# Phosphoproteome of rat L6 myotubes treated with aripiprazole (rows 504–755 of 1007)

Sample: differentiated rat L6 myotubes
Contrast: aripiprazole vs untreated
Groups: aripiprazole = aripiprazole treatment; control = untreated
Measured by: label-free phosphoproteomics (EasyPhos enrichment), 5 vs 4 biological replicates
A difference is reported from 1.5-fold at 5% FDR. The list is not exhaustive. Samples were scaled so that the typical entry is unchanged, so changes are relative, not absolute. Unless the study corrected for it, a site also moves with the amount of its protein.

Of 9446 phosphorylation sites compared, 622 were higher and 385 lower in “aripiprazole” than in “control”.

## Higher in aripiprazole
Unconventional myosin-Ic (Myo1c S10) [Q63355]: 2.8-fold, 5/5 agree, q=0.03; BAR/IMD domain-containing adapter protein 2-like 1 (Baiap2l1 S332) [Q3KR97]: 2.8-fold, 5/5 agree, q=0.001; SLIT-ROBO Rho GTPase-activating protein 1 (Srgap1 S416) [F1M287]: 2.8-fold, 5/5 agree, q=0.02; EH domain binding protein 1-like 1 (Ehbp1l1 S1322) [A0A0G2K6R8]: 2.7-fold, 5/5 agree, q=0.0009; Cardiac-enriched FHL2-interacting protein (CEFIP S882) [M0RD54]: 2.7-fold, 5/5 agree, q=0.0004; A-kinase anchor protein 13 (Akap13 S1453) [F1M3G7]: 2.7-fold, 4/4 agree, q=0.03; Voltage-dependent L-type calcium channel subunit beta-1 (Cacnb1 S193) [P54283]: 2.7-fold, 5/5 agree, q=0.0003; SLIT-ROBO Rho GTPase-activating protein 1 (Srgap1 T414) [F1M287]: 2.7-fold, 2/2 agree, q=0.05; Rho guanine nucleotide exchange factor 2 (Arhgef2 S177) [Q5FVC2]: 2.7-fold, 5/5 agree, q=0.02; Bag3 S198 [Q5U2U8]: 2.7-fold, 3/3 agree, q=0.03; CLIP-associating protein 2 (Clasp2 S319) [Q99JD4]: 2.7-fold, 5/5 agree, q=0.001; Protein phosphatase 1 regulatory subunit 7 (Ppp1r7 S47) [Q5HZV9]: 2.7-fold, 5/5 agree, q=0.0005; MTSS I-BAR domain containing 2 (Mtss2 T354) [D4A3S6]: 2.7-fold, 3/3 agree, q=0.04; Itgb1bp1 S34 [B5DFL3]: 2.7-fold, 4/4 agree, q=0.03.
Protein phosphatase 1 regulatory subunit 7 (Ppp1r7 S44) [Q5HZV9]: 2.7-fold, 5/5 agree, q=0.0003; Prothymosin alpha (Ptma S9) [P06302]: 2.7-fold, 5/5 agree, q=0.02; Serine/threonine-protein kinase PAK 1 (Pak1 S155) [P35465]: 2.6-fold, 5/5 agree, q=0.0009; Protein PRRC2A (Prrc2a S1761) [Q6MG48]: 2.6-fold, 5/5 agree, q=0.0002; SLIT-ROBO Rho GTPase-activating protein 1 (Srgap1 S410) [F1M287]: 2.6-fold, 5/5 agree, q=0.01; Anaphase promoting complex subunit 1 (Anapc1 S333) [F1M801]: 2.6-fold, 4/4 agree, q=0.003; HECT, UBA and WWE domain containing E3 ubiquitin protein ligase 1 (Huwe1 S3835) [P51593]: 2.6-fold, 5/5 agree, q=0.0008; Spermatogenesis-defective protein 39 homolog (Vipas39 S119) [Q5PQN6]: 2.6-fold, 5/5 agree, q=0.004; Coiled-coil domain containing 186 (Ccdc186 S747 and/or S750) [A0A0G2K8K1]: 2.6-fold, 5/5 agree, q=0.005; Rho guanine nucleotide exchange factor 6 (Arhgef6 S552) [Q5XXR3]: 2.6-fold, 5/5 agree, q=0.04; Kinesin light chain (Klc2 S608) [B2GV74]: 2.6-fold, 5/5 agree, q=0.002; Coatomer subunit alpha (Copa S402) [G3V6T1]: 2.6-fold, 4/4 agree, q=0.03; Stromal interaction molecule 1 (Stim1 S521) [P84903]: 2.6-fold, 5/5 agree, q=0.002; Protein phosphatase 1 regulatory subunit 12A (Ppp1r12a S912) [Q10728]: 2.6-fold, 5/5 agree, q=0.004.
Serine/arginine repetitive matrix 2 (Srrm2 T1815) [A0A0G2K2M9]: 2.6-fold, 5/5 agree, q=0.05; ARF GTPase-activating protein GIT2 (Git2 S418) [Q66H91]: 2.5-fold, 5/5 agree, q=0.04; Dedicator of cytokinesis 7 (Dock7 T186) [A0A0G2K3H2]: 2.5-fold, 4/4 agree, q=0.005; Eukaryotic translation initiation factor 3 subunit C (Eif3c S907) [B5DFC8]: 2.5-fold, 5/5 agree, q=0.0004; non-specific serine/threonine protein kinase (Map4k4 S845) [A0A0G2K7W4]: 2.5-fold, 5/5 agree, q=0.002; Vasodilator-stimulated phosphoprotein (Vasp S316) [F7EWC1]: 2.5-fold, 5/5 agree, q=0.002; PPFIA binding protein 2 (Ppfibp2 S386) [G3V9H6]: 2.5-fold, 5/5 agree, q=0.02; Phosphoglucomutase-1 (Pgm1 S117) [P38652]: 2.5-fold, 5/5 agree, q=0.04; E3 ubiquitin-protein ligase TRAF7 (Traf7 S60) [B1WBW7]: 2.5-fold, 5/5 agree, q=0.002; ARF GTPase-activating protein GIT2 (Git2 S514) [Q66H91]: 2.5-fold, 5/5 agree, q=0.002; F-BAR domain only protein 2 (Fcho2 S510) [D3ZYR1]: 2.5-fold, 4/4 agree, q=0.02; Coiled-coil domain-containing protein 8 (Ccdc8 S217) [P62521]: 2.5-fold, 5/5 agree, q=0.001; Oxysterol-binding protein (Osbpl11 S188) [B5DF74]: 2.5-fold, 5/5 agree, q=0.002; Rho guanine nucleotide exchange factor 6 (Arhgef6/Arhgef7 S649) [Q5XXR3]: 2.5-fold, 5/5 agree, q=0.002.
AHNAK nucleoprotein (Ahnak S4943) [A0A0G2JUA5]: 2.5-fold, 5/5 agree, q=0.02; E3 ubiquitin-protein ligase TRAF7 (Traf7 S63) [B1WBW7]: 2.4-fold, 3/3 agree, q=0.01; Protein-tyrosine-phosphatase (Ptpn14 S620) [A0A0G2K2N0]: 2.4-fold, 5/5 agree, q=0.04; Kinesin light chain (Klc2 S611) [B2GV74]: 2.4-fold, 5/5 agree, q=0.02; Cyclic AMP-dependent transcription factor ATF-2 (Atf2 T51) [Q00969]: 2.4-fold, 4/4 agree, q=0.008; Itgb1bp1 S41 [B5DFL3]: 2.4-fold, 5/5 agree, q=0.003; Serine/threonine-protein kinase D1 (Prkd1 S407) [Q9WTQ1]: 2.4-fold, 5/5 agree, q=0.02; TATA element modulatory factor 1 (Tmf1 S325) [A0A0G2JZ48]: 2.4-fold, 4/4 agree, q=0.03; AP2-associated protein kinase 1 (Aak1 T675) [P0C1X8]: 2.4-fold, 5/5 agree, q=0.02; StAR-related lipid transfer protein 13 (Stard13 S456) [D3ZU63]: 2.4-fold, 5/5 agree, q=0.01; Ubiquitin carboxyl-terminal hydrolase (Usp47 S145) [F1MAA1]: 2.4-fold, 4/4 agree, q=0.02; Serine/threonine-protein kinase (Ulk1 S718) [D3ZMG0]: 2.4-fold, 5/5 agree, q=0.01; Breast cancer anti-estrogen resistance protein 3 homolog (Bcar3 S370) [D3ZAZ5]: 2.4-fold, 5/5 agree, q=0.002; Leucine rich repeat containing 40 (Lrrc40 S37) [G3V7I7]: 2.4-fold, 5/5 agree, q=0.0007.
Sodium/hydrogen exchanger 6 (Slc9a6 S706) [D3ZJ86]: 2.4-fold, 5/5 agree, q=0.02; HECT, UBA and WWE domain containing E3 ubiquitin protein ligase 1 (Huwe1 S3838) [P51593]: 2.4-fold, 5/5 agree, q=0.001; Nuclear factor of activated T-cells, cytoplasmic 4 (Nfatc4 S217) [D3Z9H7]: 2.4-fold, 5/5 agree, q=0.002; Nuclear factor of activated T-cells, cytoplasmic 4 (Nfatc4 S213) [D3Z9H7]: 2.4-fold, 5/5 agree, q=0.002; Spermatogenesis-defective protein 39 homolog (Vipas39 S122) [Q5PQN6]: 2.3-fold, 5/5 agree, q=0.01; Rho guanine nucleotide exchange factor 17 (Arhgef17 S237) [A0A0G2JXT9]: 2.3-fold, 4/4 agree, q=0.01; Inactive tyrosine-protein kinase PRAG1 (Prag1 S733) [D3ZMK9]: 2.3-fold, 5/5 agree, q=0.006; Rho/Rac guanine nucleotide exchange factor 18 (Arhgef18 T729) [F1LT94]: 2.3-fold, 5/5 agree, q=0.04; Signal-induced proliferation-associated 1-like protein 1 (Sipa1l1 S1408 and/or S1411) [O35412]: 2.3-fold, 5/5 agree, q=0.0006; Thymosin beta-10 (Tmsb10 S41) [P63312]: 2.3-fold, 5/5 agree, q=0.005; Pecanex-like protein 1 (Pcnx1 S723) [E9PSU6]: 2.3-fold, 4/4 agree, q=0.04; Copper-transporting ATPase 1 (Atp7a S1455 and/or S1458) [P70705]: 2.3-fold, 5/5 agree, q=0.0002; 5'-AMP-activated protein kinase subunit beta-1 (Prkab1 S108) [P80386]: 2.3-fold, 5/5 agree, q=0.008; DEP domain containing MTOR-interacting protein (Deptor S265) [F1M8Y4]: 2.3-fold, 5/5 agree, q=0.01.
Inactive tyrosine-protein kinase PRAG1 (Prag1 S730) [D3ZMK9]: 2.3-fold, 5/5 agree, q=0.02; C2cd4c S264 [D3ZLU0]: 2.3-fold, 5/5 agree, q=0.0006; Potassium voltage-gated channel subfamily Q member 5 (Kcnq5 S716) [F1LSD6]: 2.3-fold, 5/5 agree, q=0.02; A0A0G2K920 T21 and/or S22: 2.3-fold, 5/5 agree, q=0.005; Neurobeachin-like 1 (Nbeal1 S1403) [F1M6V0]: 2.3-fold, 5/5 agree, q=0.04; Tetratricopeptide repeat protein 7A (Ttc7a S183 and/or S186) [B4F7D1]: 2.3-fold, 5/5 agree, q=0.005; A-kinase anchor protein 13 (Akap13 S2511) [F1M3G7]: 2.3-fold, 5/5 agree, q=0.001; Rho guanine nucleotide exchange factor 2 (Arhgef2 S174) [Q5FVC2]: 2.3-fold, 5/5 agree, q=0.03; A-kinase anchor protein 13 (Akap13 S2515) [F1M3G7]: 2.2-fold, 3/3 agree, q=0.009; LIM domain and actin-binding protein 1 (Lima1 S737) [F1LR10]: 2.2-fold, 5/5 agree, q=0.007; Protein phosphatase 1, regulatory subunit 13 like (Ppp1r13l S81) [F1LW07]: 2.2-fold, 5/5 agree, q=0.004; SH3 domain containing 19 (Sh3d19 S368) [D3Z8S0]: 2.2-fold, 3/3 agree, q=0.01; Phosphoacetylglucosamine mutase (Pgm3 S64) [B2RYN0]: 2.2-fold, 5/5 agree, q=0.03; Vimentin (Vim S29) [P31000]: 2.2-fold, 5/5 agree, q=0.02.
Cbx8 S296 [Q4FZS1]: 2.2-fold, 4/4 agree, q=0.04; ATPase WRNIP1 (Wrnip1 S77) [Q8CG07]: 2.2-fold, 3/3 agree, q=0.005; ATPase WRNIP1 (Wrnip1 S78) [Q8CG07]: 2.2-fold, 4/4 agree, q=0.02; Serine/arginine-rich splicing factor 6 (Srsf6 S310) [G3V6S8]: 2.2-fold, 5/5 agree, q=0.001; Serine/threonine-protein kinase D1 (Prkd1 S403) [Q9WTQ1]: 2.2-fold, 5/5 agree, q=0.007; non-specific serine/threonine protein kinase (Mast4 S1089) [M0R3L1]: 2.2-fold, 5/5 agree, q=0.007; Nonsense-mediated mRNA decay factor SMG9 (Smg9 S2) [Q5PQS6]: 2.2-fold, 5/5 agree, q=0.002; Signal-induced proliferation-associated 1 like 3 (Sipa1l3 S1614 and/or S1617) [F1LYG2]: 2.2-fold, 5/5 agree, q=0.007; ubiquitinyl hydrolase 1 (Otud4 S920) [F1M7Q7]: 2.2-fold, 5/5 agree, q=0.04; Kinesin-1 heavy chain (Kif5b S412) [Q2PQA9]: 2.2-fold, 4/4 agree, q=0.01; Serine/threonine-protein kinase D2 (Prkd2 S211) [Q5XIS9]: 2.2-fold, 5/5 agree, q=0.004; Serine/threonine-protein kinase D2 (Prkd2 S214) [Q5XIS9]: 2.2-fold, 5/5 agree, q=0.004; YEATS domain containing 2 (Yeats2 S472) [D3ZBV9]: 2.2-fold, 4/4 agree, q=0.01; YEATS domain containing 2 (Yeats2 S464) [D3ZBV9]: 2.2-fold, 4/4 agree, q=0.01.
Nucleosome assembly protein 1-like 4 (Nap1l4 S7) [Q5U2Z3]: 2.1-fold, 5/5 agree, q=0.05; SOS Ras/Rac guanine nucleotide exchange factor 1 (Sos1 S1123) [D4A3T0]: 2.1-fold, 4/4 agree, q=0.01; Zinc finger protein 148 (Znf148 S306) [Q62806]: 2.1-fold, 5/5 agree, q=0.03; Transgelin (Tagln S181) [P31232]: 2.1-fold, 4/4 agree, q=0.02; A-kinase anchor protein 13 (Akap13 S1628) [F1M3G7]: 2.1-fold, 5/5 agree, q=0.05; EH domain binding protein 1-like 1 (Ehbp1l1 S1443) [A0A0G2K6R8]: 2.1-fold, 5/5 agree, q=0.007; Dock1 S1743 [D3ZZW1]: 2.1-fold, 5/5 agree, q=0.02; BCL9 like (Bcl9l S121) [D4A0D9]: 2.1-fold, 5/5 agree, q=0.01; Rho guanine nucleotide exchange factor 5 (Arhgef5 S741 and/or S745) [E9PT59]: 2.1-fold, 5/5 agree, q=0.02; Serine/threonine/tyrosine interacting like 2 (Styxl2 S737) [D3ZRM0]: 2.1-fold, 5/5 agree, q=0.02; Receptor expression-enhancing protein (Reep1 S152) [D4A193]: 2.1-fold, 5/5 agree, q=0.005; Actin-binding LIM protein 1 (Ablim1 S235) [A0A0G2JW01]: 2.1-fold, 5/5 agree, q=0.03; Eif2s2 S105 [Q6P685]: 2.1-fold, 5/5 agree, q=0.01; Transmembrane protein 63B (Tmem63b S114) [D4A105]: 2.1-fold, 5/5 agree, q=0.002.
Transmembrane protein 63B (Tmem63b S111) [D4A105]: 2.1-fold, 5/5 agree, q=0.002; Protein NDRG2 (Ndrg2 S335) [Q8VBU2]: 2.1-fold, 5/5 agree, q=0.004; Vacuolar protein sorting 13 homolog C (Vps13c S735) [D4A4K4]: 2.1-fold, 5/5 agree, q=0.02; Stromal interaction molecule 1 (Stim1 S519) [P84903]: 2.1-fold, 5/5 agree, q=0.008; Tudor domain-containing protein 3 (Tdrd3 S535) [Q66HC1]: 2.1-fold, 5/5 agree, q=0.04; 1-phosphatidylinositol 4,5-bisphosphate phosphodiesterase beta-3 (Plcb3 S535) [Q99JE6]: 2.1-fold, 5/5 agree, q=0.008; Copper-transporting ATPase 1 (Atp7a S1465 and/or S1468) [P70705]: 2.1-fold, 5/5 agree, q=0.02; SET binding factor 1 (Sbf1 S1120) [M0RAP5]: 2.1-fold, 5/5 agree, q=0.005; SET binding factor 1 (Sbf1 T1117) [M0RAP5]: 2.1-fold, 5/5 agree, q=0.005; ARF GTPase-activating protein GIT1 (Git1 S570) [Q9Z272]: 2.1-fold, 5/5 agree, q=0.002; Transcription intermediary factor 1-beta (Trim28 S474) [O08629]: 2.1-fold, 5/5 agree, q=0.02; Dedicator of cytokinesis protein 4 (Dock4 S1721) [M0R6K4]: 2-fold, 5/5 agree, q=0.04; Protein transport protein sec16 (Sec16a S2031) [D3ZN76]: 2-fold, 5/5 agree, q=0.007; ATPase WRNIP1 (Wrnip1 S75) [Q8CG07]: 2-fold, 5/5 agree, q=0.006.

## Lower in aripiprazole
Musculoskeletal embryonic nuclear protein 1 (Mustn1 S2) [Q80XX4]: 2.4-fold, 5/5 agree, q=0.008; CACN subunit beta associated regulatory protein (Cbarp S23 and/or S28) [F1MAS1]: 2.4-fold, 5/5 agree, q=0.0005; cAMP-regulated phosphoprotein 19 (Arpp19 S2) [Q712U5]: 2.4-fold, 5/5 agree, q=0.009; A0A0G2K1L8 S168: 2.4-fold, 2/2 agree, q=0.04; Terminal nucleotidyltransferase 4B (Tent4b S545) [A0A0G2K239]: 2.4-fold, 4/4 agree, q=0.02; Protein TANC2 (Tanc2 S1746) [F1LTE0]: 2.3-fold, 4/4 agree, q=0.04; Protein TANC2 (Tanc2 S1742) [F1LTE0]: 2.3-fold, 4/4 agree, q=0.04; GRB10 interacting GYF protein 2 (Gigyf2 S30) [A0A096MKC0]: 2.3-fold, 2/2 agree, q=0.02; Wolframin ER transmembrane glycoprotein (Wfs1 S236) [E9PT53]: 2.3-fold, 5/5 agree, q=0.03; R3H domain containing 1 (R3hdm1 S261 and/or S262) [F1LNT3]: 2.3-fold, 3/3 agree, q=0.04; AKT1 substrate 1 (Akt1s1 T247) [D3ZH75]: 2.3-fold, 5/5 agree, q=0.01; Myc box-dependent-interacting protein 1 (Bin1 T308) [O08839]: 2.3-fold, 5/5 agree, q=0.006; Glycogen [starch] synthase, muscle (Gys1 S698) [A2RRU1]: 2.3-fold, 5/5 agree, q=0.04; Calcium/calmodulin-dependent protein kinase type II subunit gamma (Camk2g S321) [P11730]: 2.3-fold, 5/5 agree, q=0.02; Serine/threonine-protein kinase A-Raf (Araf S255) [P14056]: 2.3-fold, 5/5 agree, q=0.003; GRC5 (Phf2 S731) [F1LWX5]: 2.3-fold, 4/4 agree, q=0.003; PEST proteolytic signal-containing nuclear protein (Pcnp S158) [Q7TP40]: 2.3-fold, 4/4 agree, q=0.01; Eukaryotic translation initiation factor 3 subunit C (Eif3c S11) [B5DFC8]: 2.3-fold, 5/5 agree, q=0.01; Tight junction protein ZO-1 (Tjp1 S215) [A0A0G2K2P5]: 2.2-fold, 5/5 agree, q=0.004; Suppressor of fused homolog (Sufu S350) [Q4V8C6]: 2.2-fold, 5/5 agree, q=0.02; Suppressor of fused homolog (Sufu S343) [Q4V8C6]: 2.2-fold, 5/5 agree, q=0.02; Cation-independent mannose-6-phosphate receptor (Igf2r S2474) [G3V824]: 2.2-fold, 5/5 agree, q=0.03; Calmodulin-regulated spectrin-associated protein 2 (Camsap2 S425 and/or S429) [D4AEC2]: 2.2-fold, 5/5 agree, q=0.03; Plectin (Plec T4033) [P30427]: 2.2-fold, 5/5 agree, q=0.04.
WIZ zinc finger (Wiz S323) [D3ZQQ2]: 2.2-fold, 5/5 agree, q=0.004; Tight junction protein ZO-1 (Tjp1 S212) [A0A0G2K2P5]: 2.2-fold, 5/5 agree, q=0.01; non-specific serine/threonine protein kinase (Mast4 S1329) [M0R3L1]: 2.2-fold, 3/3 agree, q=0.02; Enhancer trap locus 4 (Etl4 S377) [M0R5H1]: 2.2-fold, 5/5 agree, q=0.002; Synaptopodin 2-like (Synpo2l T946) [D3ZZ68]: 2.2-fold, 5/5 agree, q=0.03; Cytoplasmic dynein 1 light intermediate chain 2 (Dync1li2 S432) [Q62698]: 2.2-fold, 5/5 agree, q=0.005; Ubiquitin carboxyl-terminal hydrolase 48 (Usp48 S888 and/or S889) [Q76LT8]: 2.2-fold, 2/2 agree, q=0.04; FERM domain containing 4A (Frmd4a S438) [A0A0G2K2R0]: 2.2-fold, 5/5 agree, q=0.01; Titin (Ttn S322) [D4A8Y1]: 2.2-fold, 5/5 agree, q=0.03; GRB2-associated binding protein 1 (Gab1 S401) [D3ZAL7]: 2.2-fold, 2/2 agree, q=0.04; FERM domain containing 4A (Frmd4a S442) [A0A0G2K2R0]: 2.2-fold, 5/5 agree, q=0.01; Myl6b T42 [D3ZHA7]: 2.2-fold, 3/3 agree, q=0.04; TBC1 domain family member 4 (Tbc1d4 S606 and/or S609) [D3ZGN0]: 2.2-fold, 4/4 agree, q=0.02; Spire-type actin nucleation factor 1 (Spire1 S671) [D3ZEX7]: 2.2-fold, 5/5 agree, q=0.02; HIRA interacting protein 3 (Hirip3 S43) [E9PSX7]: 2.2-fold, 5/5 agree, q=0.002; ITPR interacting domain containing 2 (Itprid2 S271) [D3ZLC3]: 2.2-fold, 3/3 agree, q=0.03; Cold-inducible RNA-binding protein (Cirbp S146) [P60825]: 2.2-fold, 5/5 agree, q=0.01; A-kinase anchor protein 6 (Akap6 S1323) [Q9WVC7]: 2.2-fold, 5/5 agree, q=0.03; Caveolae-associated protein 2 (Cavin2 S295) [Q66H98]: 2.1-fold, 5/5 agree, q=0.005; LIM domain 7 (Lmo7 S1546) [A0A0G2K8R3]: 2.1-fold, 4/4 agree, q=0.02; Lbh S46 [F1M635]: 2.1-fold, 3/3 agree, q=0.02; Leiomodin-2 (Lmod2 S192) [A1A5Q0]: 2.1-fold, 5/5 agree, q=0.02; STE20-like serine/threonine-protein kinase (Slk S354) [O08815]: 2.1-fold, 2/2 agree, q=0.05; Dedicator of cytokinesis 6 (Dock6 S880) [A0A0G2KAH4]: 2.1-fold, 5/5 agree, q=0.02.
R3H domain containing 2 (R3hdm2 S872) [G3V9G7]: 2.1-fold, 5/5 agree, q=0.03; Alpha-tubulin N-acetyltransferase 1 (Atat1 S315) [Q6MG11]: 2.1-fold, 5/5 agree, q=0.02; Stromal interaction molecule 1 (Stim1 S660) [P84903]: 2.1-fold, 5/5 agree, q=0.0008; cAMP regulated phosphoprotein 21 (Arpp21 T379) [D3ZQR3]: 2.1-fold, 3/3 agree, q=0.01; Supervillin (Svil S1176) [F1M155]: 2.1-fold, 5/5 agree, q=0.03; Prelamin-A/C (Lmna S426) [P48679]: 2.1-fold, 5/5 agree, q=0.02; Cyclin-dependent kinase inhibitor 1B (Cdkn1b S106) [O08769]: 2.1-fold, 5/5 agree, q=0.01; Nucleosome assembly protein 1-like 4 (Nap1l4 T58) [Q5U2Z3]: 2.1-fold, 3/3 agree, q=0.04; Forkhead box protein K1 (Foxk1 S122) [D3ZU55]: 2.1-fold, 5/5 agree, q=0.004; Cold-inducible RNA-binding protein (Cirbp S163) [P60825]: 2.1-fold, 3/3 agree, q=0.03; DENN domain containing 1B (Dennd1b S141) [M0R8I4]: 2.1-fold, 4/4 agree, q=0.02; Junctophilin-2 (Jph2 S589) [Q2PS20]: 2.1-fold, 5/5 agree, q=0.009; Drebrin-like protein (Dbnl T299) [Q9JHL4]: 2.1-fold, 5/5 agree, q=0.008; Serine/threonine-protein phosphatase 2B catalytic subunit beta isoform (Ppp3cb S479) [P20651]: 2.1-fold, 4/4 agree, q=0.04; Mast2 S93 [D3ZAR2]: 2.1-fold, 3/3 agree, q=0.01; MTSS I-BAR domain containing 2 (Mtss2 S419) [D4A3S6]: 2.1-fold, 5/5 agree, q=0.01; Bag3 T288 [Q5U2U8]: 2.1-fold, 5/5 agree, q=0.001; Rho guanine nucleotide exchange factor 17 (Arhgef17 S690) [A0A0G2JXT9]: 2.1-fold, 5/5 agree, q=0.04; Rho guanine nucleotide exchange factor 17 (Arhgef17 T696) [A0A0G2JXT9]: 2.1-fold, 5/5 agree, q=0.04; Golgi brefeldin A resistant guanine nucleotide exchange factor 1 (Gbf1 S1291) [A0A0G2K3N1]: 2.1-fold, 5/5 agree, q=0.004; SEC14-like lipid binding 1 (Sec14l1 S579) [D3ZKG3]: 2.1-fold, 5/5 agree, q=0.02; EF-hand domain-containing protein D2 (Efhd2 S73) [Q4FZY0]: 2-fold, 5/5 agree, q=0.002; Spen family transcriptional repressor (Spen S987 and/or S990) [F1M816]: 2-fold, 3/3 agree, q=0.03; Disks large-associated protein 4 (Dlgap4 S744) [P97839]: 2-fold, 5/5 agree, q=0.005.
A-kinase anchor protein 6 (Akap6 S1326) [Q9WVC7]: 2-fold, 5/5 agree, q=0.04; C2 calcium-dependent domain containing 2 (C2cd2 S430) [Q6P691]: 2-fold, 5/5 agree, q=0.01; Dedicator of cytokinesis protein 4 (Dock4 S1769) [M0R6K4]: 2-fold, 3/3 agree, q=0.04; Frmd6 S502 [F1LR29]: 2-fold, 5/5 agree, q=0.03; Repressor of RNA polymerase III transcription MAF1 homolog (Maf1 S75) [Q5XIH0]: 2-fold, 5/5 agree, q=0.002; Guided entry of tail-anchored proteins factor CAMLG (Camlg T16) [Q6DGG9]: 2-fold, 3/3 agree, q=0.04; Rho/Rac guanine nucleotide exchange factor 18 (Arhgef18 S738) [F1LT94]: 2-fold, 5/5 agree, q=0.005; Signal-induced proliferation-associated protein 1 (Sipa1 S65) [E9PSX8]: 2-fold, 4/4 agree, q=0.04; Centrosomal protein 170B (Cep170b S1166 and/or S1171) [D4A1G8]: 2-fold, 5/5 agree, q=0.01; Disintegrin and metalloproteinase domain-containing protein 17 (Adam17 S794) [Q9Z1K9]: 2-fold, 5/5 agree, q=0.006; RNA binding motif, single stranded interacting protein 2 (Rbms2 S41) [Q4QR81]: 2-fold, 5/5 agree, q=0.03; Exocyst complex component 7 (Exoc7 S250) [O54922]: 2-fold, 5/5 agree, q=0.01; Ahnak2 S5285 [F1LUD3]: 2-fold, 5/5 agree, q=0.03; RAS protein activator like 2 (Rasal2 S898) [A0A0G2JTA7]: 2-fold, 5/5 agree, q=0.02; A0A0G2K8N1 S7034: 2-fold, 3/3 agree, q=0.03; Cytoplasmic dynein 1 light intermediate chain 1 (Dync1li1 S421) [Q9QXU8]: 2-fold, 4/4 agree, q=0.005; Ras and Rab interactor 1 (Rin1 S291) [P97680]: 2-fold, 4/4 agree, q=0.01; Myosin-10 (Myh10 S1935) [Q9JLT0]: 2-fold, 4/4 agree, q=0.02; Bag3 S294 [Q5U2U8]: 2-fold, 5/5 agree, q=0.02; Microtubule-associated protein 4 (Map4 S877) [Q5M7W5]: 2-fold, 4/4 agree, q=0.01; Inactive tyrosine-protein kinase PEAK1 (Peak1 S644) [D4A563]: 2-fold, 5/5 agree, q=0.03; Actin-histidine N-methyltransferase (Setd3 T14) [G3V6U9]: 2-fold, 5/5 agree, q=0.01; Rabgef1 S135 [G3V631]: 2-fold, 3/3 agree, q=0.02; RNA binding motif, single stranded interacting protein 2 (Rbms2 T38) [Q4QR81]: 2-fold, 5/5 agree, q=0.02.
Voltage-dependent L-type calcium channel subunit beta-1 (Cacnb1 S53) [P54283]: 2-fold, 5/5 agree, q=0.04; GRAM domain-containing protein 2B (Gramd2b S85) [Q5FVG8]: 2-fold, 5/5 agree, q=0.02; SLAIN motif family, member 2 (Slain2 S59) [G3V6A2]: 2-fold, 5/5 agree, q=0.03; Rho GTPase-activating protein 29 (Arhgap29 S166 and/or S171) [Q5PQJ5]: 2-fold, 5/5 agree, q=0.04; Actin-related protein 10 (Actr10 S414) [Q5M9F7]: 2-fold, 5/5 agree, q=0.03; PDZ domain-containing protein 2 (Pdzd2 S891 and/or S895) [Q9QZR8]: 2-fold, 5/5 agree, q=0.006; Paxillin (Pxn Y88) [Q66H76]: 2-fold, 3/3 agree, q=0.01; Inactive tyrosine-protein kinase PEAK1 (Peak1 S639) [D4A563]: 1.9-fold, 5/5 agree, q=0.03; Phosphatidylinositol 4-phosphate 5-kinase type-1 alpha (Pip5k1a S457) [D3ZSI8]: 1.9-fold, 4/4 agree, q=0.04; Cytoplasmic dynein 1 light intermediate chain 1 (Dync1li1 S405) [Q9QXU8]: 1.9-fold, 5/5 agree, q=0.03; Arf-GAP with Rho-GAP domain, ANK repeat and PH domain-containing protein 1 (Arap1 S725) [F1LM60]: 1.9-fold, 4/4 agree, q=0.02; Family with sequence similarity 171, member A2 (Fam171a2 S788) [D3ZT47]: 1.9-fold, 3/3 agree, q=0.03; Oxysterol-binding protein (Osbpl3 S439) [D3ZHZ3]: 1.9-fold, 4/4 agree, q=0.01; Eukaryotic translation initiation factor 4E-binding protein 1 (Eif4ebp1 S64) [Q62622]: 1.9-fold, 5/5 agree, q=0.01; Human immunodeficiency virus type I enhancer-binding protein 2 homolog (Hivep2 S1067) [Q00900]: 1.9-fold, 5/5 agree, q=0.01; Human immunodeficiency virus type I enhancer-binding protein 2 homolog (Hivep2 S1047) [Q00900]: 1.9-fold, 5/5 agree, q=0.01; Protein phosphatase 1E (Ppm1e S545) [Q80Z30]: 1.9-fold, 4/4 agree, q=0.05; ADP-ribosylation factor GTPase-activating protein 2 (Arfgap2 S239) [Q3MID3]: 1.9-fold, 5/5 agree, q=0.01; BTB/POZ domain-containing protein 8 (Btbd8 S727 and/or S730) [D4A0X3]: 1.9-fold, 4/4 agree, q=0.02; Taxilin gamma (Txlng S72) [A0A0G2QC39]: 1.9-fold, 5/5 agree, q=0.04; Tyrosine-protein phosphatase non-receptor type 21 (Ptpn21 T578) [Q62728]: 1.9-fold, 5/5 agree, q=0.02; PDZ domain-containing protein 2 (Pdzd2 S958) [Q9QZR8]: 1.9-fold, 5/5 agree, q=0.04; Ankycorbin (Rai14 T297) [Q5U312]: 1.9-fold, 4/4 agree, q=0.04; Transcription factor 4 (Tcf4 S290) [Q62655]: 1.9-fold, 5/5 agree, q=0.03.
PCNA-interacting partner (Parpbp S449 and/or S450) [Q9EQ10]: 1.9-fold, 5/5 agree, q=0.002; Serine/threonine-protein phosphatase 2A 56 kDa regulatory subunit (Ppp2r5a S42) [D3ZDI7]: 1.9-fold, 5/5 agree, q=0.01; AHNAK nucleoprotein (Ahnak S1874) [A0A0G2JUA5]: 1.9-fold, 3/3 agree, q=0.03; Dedicator of cytokinesis 6 (Dock6 S884) [A0A0G2KAH4]: 1.9-fold, 5/5 agree, q=0.05; Gephyrin (Gphn S283) [Q03555]: 1.9-fold, 5/5 agree, q=0.02; PPFIA binding protein 1 (Ppfibp1 S445) [A0A0G2K781]: 1.9-fold, 5/5 agree, q=0.02.